# IPO5 (Importin 5) in Macaca mulatta

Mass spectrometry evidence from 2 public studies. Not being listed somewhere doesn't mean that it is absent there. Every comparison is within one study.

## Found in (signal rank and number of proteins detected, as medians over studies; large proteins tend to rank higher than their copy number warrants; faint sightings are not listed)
  seminal plasma  rank 1000 of 1600 (1 study)

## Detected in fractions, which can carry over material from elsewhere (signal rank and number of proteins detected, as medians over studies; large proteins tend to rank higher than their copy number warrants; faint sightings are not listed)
  lens nucleus, water-insoluble fraction  rank 38 of 270 (1 study)
  lens nucleus, water-soluble fraction  rank 45 of 180 (1 study)